**Schizosaccharomyces pombe Nucleoporin nup61 (nup61)**

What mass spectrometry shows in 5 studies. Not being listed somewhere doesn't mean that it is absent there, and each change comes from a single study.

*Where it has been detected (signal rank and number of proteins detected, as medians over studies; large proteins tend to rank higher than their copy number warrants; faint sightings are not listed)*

cultured cells — no. 800 of 2400 (4 studies, 480 to 1200)

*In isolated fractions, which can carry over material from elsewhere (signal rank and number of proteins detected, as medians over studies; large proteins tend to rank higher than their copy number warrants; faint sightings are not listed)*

cultured cells, culture medium — no. 190 of 2800 (1 study)

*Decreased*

thiamine (4 h, slp1 repression) vs 0 h, in fission yeast p41-nmt1:slp1 cells grown in EMM: 1.6x (n=4)
thiamine (5 h, slp1 repression) vs 0 h, in fission yeast p41-nmt1:slp1 cells grown in EMM: 1.8x (n=4)
thiamine (6 h, slp1 repression) vs 0 h, in fission yeast p41-nmt1:slp1 cells grown in EMM: 2.2x (n=4)
phosphate starvation for 12 h vs phosphate-replete medium, in culture medium of Schizosaccharomyces pombe cells grown in defined synthetic medium for 12 h: 1.8x (n=3)